# Compounds identified in raw broccoli (Brassica oleracea) by LC-MS/MS

Raw broccoli was frozen, extracted with ethanol and analysed by reverse-phase liquid chromatography with tandem mass spectrometry in positive ion mode. Compounds were named by matching fragmentation spectra to reference libraries. Brassica vegetables are characterised by glucosinolates, sulfur-containing glycosides that are broken down to isothiocyanates and indoles when the tissue is damaged.

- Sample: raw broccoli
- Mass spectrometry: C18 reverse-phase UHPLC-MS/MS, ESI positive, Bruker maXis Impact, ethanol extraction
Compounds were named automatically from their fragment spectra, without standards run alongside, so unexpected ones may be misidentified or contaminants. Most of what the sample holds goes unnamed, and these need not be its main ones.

- Histidine
- Indolylmethyl glucosinolate
- Phenylalanine
- Tryptophan
- Tyrosine

Indolylmethyl glucosinolate (glucobrassicin), the tryptophan-derived glucosinolate of brassicas, was identified alongside common aromatic and basic amino acids.